Title: Proteins co-purifying with 80S monosomes from adult mouse testis [1-230 of 1381]

Single 80S ribosomes (monosomes) were isolated from adult mouse testis and their proteins identified by mass spectrometry. Monosome preparations carry ribosome-associated factors and other large complexes that sediment with them, as well as ribosomal proteins. The study profiles ribosome composition across tissues and testis development to look for tissue-specific ribosome components.

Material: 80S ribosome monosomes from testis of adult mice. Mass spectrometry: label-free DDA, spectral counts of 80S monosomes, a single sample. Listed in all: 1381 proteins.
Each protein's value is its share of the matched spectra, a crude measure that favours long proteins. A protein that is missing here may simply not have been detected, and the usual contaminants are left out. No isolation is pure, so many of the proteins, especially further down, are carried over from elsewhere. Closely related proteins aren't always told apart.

Tripeptidyl-peptidase 2 (Tpp2): 0.69%, annotated in: cytoplasm and nucleus; Heterogeneous nuclear ribonucleoprotein M (Hnrnpm): 0.54%, annotated in: nucleus; Tubulin beta-4B chain (Tubb4b): 0.51%, annotated in: cytoplasm and cytoskeleton; Endoplasmic reticulum chaperone BiP (Hspa5): 0.47%, annotated in: endoplasmic reticulum and melanosome; Eukaryotic translation initiation factor 3 subunit A (Eif3a): 0.47%, annotated in: cytoplasm and cytoskeleton; Myosin-11 (Myh11): 0.46%, annotated in: melanosome and cytoplasm; Polyadenylate-binding protein 1 (Pabpc1): 0.45%, annotated in: cytoplasm and stress granule; Small ribosomal subunit protein eS1 (Rps3a): 0.41%, annotated in: cytoplasm and nucleus; Heat shock cognate 71 kDa protein (Hspa8): 0.4%, annotated in: cytoplasm and melanosome; Small ribosomal subunit protein uS3 (Rps3): 0.39%, annotated in: cytoplasm and nucleus; Heat shock protein HSP 90-beta (Hsp90ab1): 0.39%, annotated in: cytoplasm and melanosome; Actin, cytoplasmic 1 (Actb): 0.37%, annotated in: cytoplasm and cytoskeleton; Heat shock 70 kDa protein 4L (Hspa4l): 0.37%, annotated in: cytoplasm and nucleus; Large ribosomal subunit protein uL3 (Rpl3): 0.37%, annotated in: nucleus and nucleolus; Heat shock-related 70 kDa protein 2 (Hspa2): 0.37%, annotated in: cytoplasm and cytoskeleton; Large ribosomal subunit protein uL4 (Rpl4): 0.36%, annotated in: cytoplasm; Large ribosomal subunit protein uL30 (Rpl7): 0.36%, annotated in: cytoplasm; Clathrin heavy chain 1 (Cltc): 0.34%, annotated in: cytoplasmic vesicle membrane and membrane; Large ribosomal subunit protein uL18 (Rpl5): 0.33%, annotated in: cytoplasm and nucleus; Endoplasmin (Hsp90b1): 0.32%, annotated in: endoplasmic reticulum and sarcoplasmic reticulum lumen; Heat shock protein HSP 90-alpha (Hsp90aa1): 0.32%, annotated in: nucleus and cytoplasm; Myosin-10 (Myh10): 0.32%, annotated in: cell projection and lamellipodium; Elongation factor 2 (Eef2): 0.31%, annotated in: cytoplasm and nucleus; Proliferation-associated protein 2G4 (Pa2g4): 0.31%, annotated in: cytoplasm and nucleus; Transitional endoplasmic reticulum ATPase (Vcp): 0.3%, annotated in: cytoplasm and cytosol; Cytoplasmic dynein 1 heavy chain 1 (Dync1h1): 0.3%, annotated in: cytoplasm and cytoskeleton; Y-box-binding protein 2 (Ybx2): 0.3%, annotated in: cytoplasm and nucleus; Myosin-9 (Myh9): 0.3%, annotated in: cytoplasm and cytoskeleton.
Y-box-binding protein 3 (Ybx3): 0.29%, annotated in: cytoplasm and nucleus; SERPINE1 mRNA-binding protein 1 (Serbp1): 0.28%, annotated in: cytoplasm and nucleus; Regulator of nonsense transcripts 1 (Upf1): 0.28%, annotated in: cytoplasm and p-body; L-lactate dehydrogenase C chain (Ldhc): 0.27%, annotated in: cytoplasm; Protein disulfide-isomerase A3 (Pdia3): 0.27%, annotated in: endoplasmic reticulum and melanosome; T-complex protein 1 subunit theta (Cct8): 0.26%, annotated in: cytoplasm and cytoskeleton; Small ribosomal subunit protein RACK1 (Rack1): 0.26%, annotated in: cell membrane and cytoplasm; Large ribosomal subunit protein eL8 (Rpl7a): 0.26%, annotated in: cytoplasm; RNA-binding protein FXR1 (Fxr1): 0.26%, annotated in: cytoplasm and cytoplasmic ribonucleoprotein granule; Glutathione S-transferase Mu 2 (Gstm2): 0.25%, annotated in: cytoplasm; Large ribosomal subunit protein uL16-like (Rpl10l): 0.24%, annotated in: cytoplasm; Small ribosomal subunit protein uS17 (Rps11): 0.24%, annotated in: cytoplasm and nucleus; Large ribosomal subunit protein uL24 (Rpl26): 0.24%, annotated in: cytoplasm; Interleukin enhancer-binding factor 3 (Ilf3): 0.24%, annotated in: nucleus and nucleolus; Large ribosomal subunit protein uL13 (Rpl13a): 0.24%, annotated in: cytoplasm; Cullin-associated NEDD8-dissociated protein 1 (Cand1): 0.24%, annotated in: cytoplasm and nucleus; Cell growth-regulating nucleolar protein (Lyar): 0.23%, annotated in: nucleus and nucleolus; Dolichyl-diphosphooligosaccharide--protein glycosyltransferase subunit 1 (Rpn1): 0.23%, annotated in: endoplasmic reticulum; Eukaryotic translation initiation factor 3 subunit B (Eif3b): 0.23%, annotated in: cytoplasm and stress granule; T-complex protein 1 subunit alpha (Tcp1): 0.23%, annotated in: cytoplasm and cytosol; T-complex protein 1 subunit gamma (Cct3): 0.23%, annotated in: cytoplasm; Eukaryotic translation initiation factor 3 subunit C (Eif3c): 0.21%, annotated in: cytoplasm; Small ribosomal subunit protein uS5 (Rps2): 0.21%, annotated in: cytoplasm and nucleus; Glutathione S-transferase Mu 1 (Gstm1): 0.21%, annotated in: cytoplasm; La-related protein 7 (Larp7): 0.21%, annotated in: nucleus and nucleoplasm; Large ribosomal subunit protein eL20 (Rpl18a): 0.21%, annotated in: cytoplasm; Small ribosomal subunit protein eS4 (Rps4x): 0.2%, annotated in: cytoplasm and nucleus; Small ribosomal subunit protein uS9 (Rps16): 0.2%, annotated in: cytoplasm and nucleus.
Pyruvate dehydrogenase E1 component subunit alpha, testis-specific form, mitochondrial (Pdha2): 0.2%, annotated in: mitochondrion; Tubulin alpha-1B chain (Tuba1b): 0.2%, annotated in: cytoplasm and cytoskeleton; Sarcoplasmic/endoplasmic reticulum calcium ATPase 2 (Atp2a2): 0.2%, annotated in: endoplasmic reticulum and sarcoplasmic reticulum membrane; Small ribosomal subunit protein uS13 (Rps18): 0.2%, annotated in: cytoplasm; T-complex protein 1 subunit eta (Cct7): 0.2%, annotated in: cytoplasm; Small ribosomal subunit protein uS15 (Rps13): 0.2%, annotated in: cytoplasm and nucleus; Large ribosomal subunit protein eL13 (Rpl13): 0.2%, annotated in: cytoplasm; Piwi-like protein 1 (Piwil1): 0.2%, annotated in: cytoplasm; T-complex protein 1 subunit delta (Cct4): 0.19%, annotated in: cytoplasm and melanosome; Hypoxia up-regulated protein 1 (Hyou1): 0.19%, annotated in: endoplasmic reticulum; Small ribosomal subunit protein eS8 (Rps8): 0.19%, annotated in: cytoplasm and membrane; Protein PRRC2A (Prrc2a): 0.18%, annotated in: cytoplasm and nucleus; Elongation factor 1-alpha 1 (Eef1a1): 0.18%, annotated in: cytoplasm and nucleus; ATP synthase F(1) complex subunit alpha, mitochondrial (Atp5f1a): 0.18%, annotated in: mitochondrion and cell membrane; AP-2 complex subunit alpha-1 (Ap2a1): 0.18%, annotated in: cell membrane and membrane; Heat shock 70 kDa protein 4 (Hspa4): 0.18%, annotated in: cytoplasm; Small ribosomal subunit protein eS10 (Rps10): 0.18%, annotated in: cytoplasm and nucleus; ATP-dependent RNA helicase A (Dhx9): 0.18%, annotated in: nucleus and nucleoplasm; Large ribosomal subunit protein uL23 (Rpl23a): 0.18%, annotated in: cytoplasm and nucleus; Annexin A2 (Anxa2): 0.18%, annotated in: secreted and extracellular space; Small ribosomal subunit protein uS4 (Rps9): 0.18%, annotated in: cytoplasm and nucleus; Steroid 17-alpha-hydroxylase/17,20 lyase (Cyp17a1): 0.18%, annotated in: endoplasmic reticulum and microsome membrane; Nucleolin (Ncl): 0.18%, annotated in: nucleus and nucleolus; Dihydrolipoyllysine-residue acetyltransferase component of pyruvate dehydrogenase complex, mitochondrial (Dlat): 0.18%, annotated in: mitochondrion; Large ribosomal subunit protein uL22 (Rpl17): 0.18%, annotated in: cytoplasm; Large ribosomal subunit protein eL32 (Rpl32): 0.18%, annotated in: cytoplasm; Importin-5 (Ipo5): 0.18%, annotated in: cytoplasm and nucleus; AP-2 complex subunit beta (Ap2b1): 0.17%, annotated in: cell membrane and membrane.
T-complex protein 1 subunit beta (Cct2): 0.17%, annotated in: cytoplasm; Aldo-keto reductase family 1 member B1 (Akr1b1): 0.17%, annotated in: cytoplasm; Small ribosomal subunit protein eS6 (Rps6): 0.17%, annotated in: cytoplasm and nucleus; Heterogeneous nuclear ribonucleoprotein U (Hnrnpu): 0.17%, annotated in: nucleus and chromosome; Large ribosomal subunit protein eL6 (Rpl6): 0.17%, annotated in: cytoplasm and cytosol; Large ribosomal subunit protein eL36 (Rpl36): 0.17%, annotated in: cytoplasm and cytosol; Small ribosomal subunit protein eS12 (Rps12): 0.17%, annotated in: nucleus and nucleolus; Aspartate--tRNA ligase, cytoplasmic (Dars1): 0.16%, annotated in: cytoplasm; Large ribosomal subunit protein eL14 (Rpl14): 0.16%, annotated in: cytoplasm; Angiotensin-converting enzyme (Ace): 0.16%, annotated in: cell membrane and cytoplasm; Interferon-inducible double-stranded RNA-dependent protein kinase activator A (Prkra): 0.16%, annotated in: cytoplasm and perinuclear region; Large ribosomal subunit protein eL28 (Rpl28): 0.16%, annotated in: cytoplasm; Eukaryotic translation initiation factor 3 subunit E (Eif3e): 0.16%, annotated in: cytoplasm and nucleus; Calreticulin (Calr): 0.16%, annotated in: endoplasmic reticulum and cytoplasm; Peroxiredoxin-1 (Prdx1): 0.16%, annotated in: cytoplasm; Disintegrin and metalloproteinase domain-containing protein 2 (Adam2): 0.16%, annotated in: membrane; La-related protein 1 (Larp1): 0.16%, annotated in: cytoplasm and cytoplasmic granule; Protein disulfide-isomerase (P4hb): 0.16%, annotated in: endoplasmic reticulum and melanosome; 14-3-3 protein epsilon (Ywhae): 0.16%, annotated in: nucleus and cytoplasm; Epoxide hydrolase 1 (Ephx1): 0.16%, annotated in: microsome membrane and endoplasmic reticulum; Stress-induced-phosphoprotein 1 (Stip1): 0.16%, annotated in: cytoplasm and nucleus; Large ribosomal subunit protein eL19 (Rpl19): 0.16%, annotated in: cytoplasm; T-complex protein 1 subunit epsilon (Cct5): 0.16%, annotated in: cytoplasm and cytoskeleton; Small ribosomal subunit protein uS7 (Rps5): 0.16%, annotated in: cytoplasm and nucleus; Eukaryotic initiation factor 4A-I (Eif4a1): 0.16%, annotated in: cytoplasm and perinuclear region; Large ribosomal subunit protein eL38 (Rpl38): 0.15%, annotated in: cytoplasm; Small ribosomal subunit protein eS19 (Rps19): 0.15%, annotated in: cytoplasm and nucleus; Small ribosomal subunit protein uS8 (Rps15a): 0.15%, annotated in: cytoplasm and nucleus.
Heterogeneous nuclear ribonucleoprotein U-like protein 1 (Hnrnpul1): 0.15%, annotated in: nucleus; 14-3-3 protein zeta/delta (Ywhaz): 0.15%, annotated in: cytoplasm and melanosome; Lysine--tRNA ligase (Kars1): 0.15%, annotated in: cytoplasm and cytosol; Protein disulfide-isomerase-like protein of the testis (Pdilt): 0.15%, annotated in: endoplasmic reticulum; Fructose-bisphosphate aldolase A (Aldoa): 0.15%, annotated in: cytoplasm and myofibril; Large ribosomal subunit protein uL5 (Rpl11): 0.15%, annotated in: nucleus and nucleolus; Transcription intermediary factor 1-beta (Trim28): 0.15%, annotated in: nucleus; Adenylyl cyclase-associated protein 1 (Cap1): 0.15%, annotated in: cell membrane; Large ribosomal subunit protein uL14 (Rpl23): 0.15%, annotated in: cytoplasm; SRSF protein kinase 1 (Srpk1): 0.15%, annotated in: cytoplasm and nucleus; Small ribosomal subunit protein eS7 (Rps7): 0.15%, annotated in: cytoplasm and cytoskeleton; Vesicle-associated membrane protein-associated protein A (Vapa): 0.15%, annotated in: endoplasmic reticulum and cell membrane; Large ribosomal subunit protein uL10 (Rplp0): 0.15%, annotated in: nucleus and cytoplasm; GTP-binding protein 4 (Gtpbp4): 0.14%, annotated in: nucleus and nucleolus; Sodium/potassium-transporting ATPase subunit alpha-1 (Atp1a1): 0.14%, annotated in: cell membrane and basolateral cell membrane; T-complex protein 1 subunit zeta (Cct6a): 0.14%, annotated in: cytoplasm; Eukaryotic translation initiation factor 2 subunit 2 (Eif2s2): 0.14%, annotated in: cytoplasm and cytosol; Large ribosomal subunit protein uL1 (Rpl10a): 0.14%, annotated in: cytoplasm; Probable ATP-dependent RNA helicase DDX5 (Ddx5): 0.14%, annotated in: nucleus and nucleolus; Large ribosomal subunit protein eL24 (Rpl24): 0.14%, annotated in: cytoplasm; Large ribosomal subunit protein eL30 (Rpl30): 0.14%, annotated in: cytoplasm; Bifunctional glutamate/proline--tRNA ligase (Eprs1): 0.14%, annotated in: cytoplasm and cytosol; Beta-globin (Hbb-bs): 0.14%; Enhancer of mRNA-decapping protein 4 (Edc4): 0.14%, annotated in: cytoplasm and p-body; Large ribosomal subunit protein eL15 (Rpl15): 0.14%, annotated in: cytoplasm; Elongation factor 1-gamma (Eef1g): 0.14%; Calnexin (Canx): 0.14%, annotated in: endoplasmic reticulum and mitochondrion; ATP-dependent RNA helicase DDX4 (Ddx4): 0.14%, annotated in: cytoplasm and perinuclear region.
Large ribosomal subunit protein eL18 (Rpl18): 0.14%, annotated in: cytoplasm and cytosol; Pyruvate dehydrogenase E1 component subunit beta, mitochondrial (Pdhb): 0.14%, annotated in: mitochondrion; Thimet oligopeptidase (Thop1): 0.14%, annotated in: cytoplasm; Transketolase (Tkt): 0.14%; RuvB-like 2 (Ruvbl2): 0.14%, annotated in: nucleus and nucleoplasm; Large ribosomal subunit protein uL11 (Rpl12): 0.14%, annotated in: cytoplasm; Myelin expression factor 2 (Myef2): 0.14%, annotated in: nucleus; Eukaryotic translation initiation factor 3 subunit L (Eif3l): 0.14%, annotated in: cytoplasm; Peptidyl-prolyl cis-trans isomerase FKBP4 (Fkbp4): 0.14%, annotated in: cytoplasm and cytosol; ATP-binding cassette sub-family E member 1 (Abce1): 0.14%, annotated in: cytoplasm and mitochondrion; Platelet-activating factor acetylhydrolase IB subunit beta (Pafah1b1): 0.14%, annotated in: cytoplasm and cytoskeleton; Large ribosomal subunit protein uL2 (Rpl8): 0.14%, annotated in: cytoplasm; Coiled-coil domain-containing protein 124 (Ccdc124): 0.13%, annotated in: cytoplasm and cytoskeleton; RNA-binding protein 14 (Rbm14): 0.13%, annotated in: nucleus and nucleolus; Nuclear autoantigenic sperm protein (Nasp): 0.13%, annotated in: cytoplasm and nucleus; Betaine--homocysteine S-methyltransferase 1 (Bhmt): 0.13%, annotated in: cytoplasm and cytosol; Phosphoglycerate kinase 2 (Pgk2): 0.13%, annotated in: cytoplasm; Trifunctional enzyme subunit alpha, mitochondrial (Hadha): 0.13%, annotated in: mitochondrion; Lupus La protein homolog (Ssb): 0.13%, annotated in: nucleus; Ubiquitin carboxyl-terminal hydrolase isozyme L1 (Uchl1): 0.13%, annotated in: cytoplasm and endoplasmic reticulum; Small ribosomal subunit protein uS2 (Rpsa): 0.13%, annotated in: cell membrane and cytoplasm; ATP synthase F(1) complex catalytic subunit beta, mitochondrial (Atp5f1b): 0.13%, annotated in: mitochondrion; Spermatogenesis-associated protein 20 (Spata20): 0.13%, annotated in: secreted; 26S proteasome non-ATPase regulatory subunit 1 (Psmd1): 0.13%; Small ribosomal subunit protein uS11 (Rps14): 0.13%, annotated in: cytoplasm and nucleus; Transducin beta-like protein 2 (Tbl2): 0.13%; Vesicle-fusing ATPase (Nsf): 0.13%, annotated in: cytoplasm; Eukaryotic translation initiation factor 3 subunit I (Eif3i): 0.13%, annotated in: cytoplasm.
Annexin A6 (Anxa6): 0.13%, annotated in: cytoplasm and melanosome; Heterogeneous nuclear ribonucleoprotein K (Hnrnpk): 0.13%, annotated in: cytoplasm and nucleus; Trifunctional enzyme subunit beta, mitochondrial (Hadhb): 0.12%, annotated in: mitochondrion and endoplasmic reticulum; Protein disulfide-isomerase A4 (Pdia4): 0.12%, annotated in: endoplasmic reticulum and melanosome; Small ribosomal subunit protein eS25 (Rps25): 0.12%, annotated in: cytoplasm; Peptidyl-prolyl cis-trans isomerase A (Ppia): 0.12%, annotated in: cytoplasm and secreted; Small ribosomal subunit protein uS10 (Rps20): 0.12%, annotated in: cytoplasm; ATP-dependent RNA helicase DHX30 (Dhx30): 0.12%, annotated in: cytoplasm and mitochondrion; Large ribosomal subunit protein eL21 (Rpl21): 0.12%, annotated in: cytoplasm and cytosol; Adenosylhomocysteinase (Ahcy): 0.12%, annotated in: cytoplasm and melanosome; Glycerol-3-phosphate phosphatase (Pgp): 0.12%; Ubiquitin-ribosomal protein eS31 fusion protein (Rps27a): 0.12%, annotated in: cytoplasm and nucleus; RISC-loading complex subunit TARBP2 (Tarbp2): 0.12%, annotated in: cytoplasm and perinuclear region; DNA damage-binding protein 1 (Ddb1): 0.12%, annotated in: cytoplasm and nucleus; Calmegin (Clgn): 0.12%, annotated in: endoplasmic reticulum; Transaldolase (Taldo1): 0.12%, annotated in: nucleus and cytoplasm; Succinate dehydrogenase [ubiquinone] flavoprotein subunit, mitochondrial (Sdha): 0.12%, annotated in: mitochondrion; Major vault protein (Mvp): 0.12%, annotated in: cytoplasm and nucleus; Large ribosomal subunit protein eL27 (Rpl27): 0.12%, annotated in: cytoplasm and cytosol; Small ribosomal subunit protein eS24 (Rps24): 0.12%, annotated in: cytoplasm and nucleus; Vinculin (Vcl): 0.12%, annotated in: cell membrane and cell junction; Small ribosomal subunit protein eS21 (Rps21): 0.12%, annotated in: cytoplasm and cytosol; Aldehyde dehydrogenase 1A1 (Aldh1a1): 0.12%, annotated in: cytoplasm and cytosol; Interleukin enhancer-binding factor 2 (Ilf2): 0.12%, annotated in: nucleus and nucleolus; Ubiquitin-like modifier-activating enzyme 1 (Uba1): 0.12%, annotated in: cytoplasm and mitochondrion; Alpha-enolase (Eno1): 0.12%, annotated in: cytoplasm and cell membrane; A-kinase anchor protein 12 (Akap12): 0.12%, annotated in: cytoplasm and cytoskeleton; Glyceraldehyde-3-phosphate dehydrogenase (Gapdh): 0.12%, annotated in: cytoplasm and cytosol.
Annexin A5 (Anxa5): 0.12%; Aspartyl aminopeptidase (Dnpep): 0.12%, annotated in: cytoplasm; L-lactate dehydrogenase B chain (Ldhb): 0.12%, annotated in: cytoplasm and mitochondrion; Pyruvate kinase PKM (Pkm): 0.12%, annotated in: cytoplasm and nucleus; Small ribosomal subunit protein eS28 (Rps28): 0.11%, annotated in: cytoplasm and cytosol; Long-chain-fatty-acid--CoA ligase ACSBG1 (Acsbg1): 0.11%, annotated in: cytoplasm and cytoplasmic vesicle; Large ribosomal subunit protein P2 (Rplp2): 0.11%; ATP-dependent RNA helicase DDX1 (Ddx1): 0.11%, annotated in: nucleus and cytoplasm; Phosphoglycerate mutase 1 (Pgam1): 0.11%; Ubiquitin carboxyl-terminal hydrolase 7 (Usp7): 0.11%, annotated in: nucleus and cytoplasm; Fatty acid-binding protein 9 (Fabp9): 0.11%, annotated in: cytoplasm; Erlin-2 (Erlin2): 0.11%, annotated in: endoplasmic reticulum; Cytoskeleton-associated protein 4 (Ckap4): 0.11%, annotated in: endoplasmic reticulum and cell membrane; Valine--tRNA ligase (Vars1): 0.11%; Phospholipid hydroperoxide glutathione peroxidase GPX4 (Gpx4): 0.11%, annotated in: mitochondrion and cytoplasm; Amino acid transporter heavy chain SLC3A2 (Slc3a2): 0.11%, annotated in: apical cell membrane and cell membrane; Triokinase/FMN cyclase (Tkfc): 0.11%; NSFL1 cofactor p47 (Nsfl1c): 0.11%, annotated in: nucleus and Golgi; Cytoplasmic 60S subunit biogenesis factor ZNF622 (Znf622): 0.11%, annotated in: cytoplasm and nucleus; Eukaryotic translation initiation factor 3 subunit F (Eif3f): 0.11%, annotated in: cytoplasm; Eukaryotic translation initiation factor 4 gamma 1 (Eif4g1): 0.11%, annotated in: cytoplasm and nucleus; Cytochrome b-c1 complex subunit 2, mitochondrial (Uqcrc2): 0.1%, annotated in: mitochondrion; Proteasome subunit alpha type-1 (Psma1): 0.1%, annotated in: cytoplasm and nucleus; Brain acid soluble protein 1 (Basp1): 0.1%, annotated in: cell membrane and cell projection; Large ribosomal subunit protein eL29 (Rpl29): 0.1%, annotated in: cytoplasm; Fatty acid synthase (Fasn): 0.1%, annotated in: cytoplasm and melanosome; Protein pelota homolog (Pelo): 0.1%, annotated in: cytoplasm; D-3-phosphoglycerate dehydrogenase (Phgdh): 0.1%.
NADH-ubiquinone oxidoreductase 75 kDa subunit, mitochondrial (Ndufs1): 0.1%, annotated in: mitochondrion; RuvB-like 1 (Ruvbl1): 0.1%, annotated in: nucleus and nucleoplasm; Eukaryotic translation initiation factor 3 subunit D (Eif3d): 0.1%, annotated in: cytoplasm; NADP-dependent malic enzyme (Me1): 0.1%, annotated in: cytoplasm; Nuclear cap-binding protein subunit 1 (Ncbp1): 0.1%, annotated in: nucleus and cytoplasm; Hexokinase-1 (Hk1): 0.1%, annotated in: mitochondrion and cytoplasm.

Ribosomal proteins of both subunits rank high, alongside translation factors such as Eif3a, Pabpc1 and Eef2 and many chaperones. Germ-cell-specific proteins also appear, including the testis paralog of uL16 (Rpl10l), the chaperone Hspa2, Ybx2 and lactate dehydrogenase C. Spectral counts favour large proteins, so small ribosomal proteins are under-ranked relative to big co-sedimenting ones like Tpp2, myosins and dynein, which likely come from other particles and not the ribosome itself.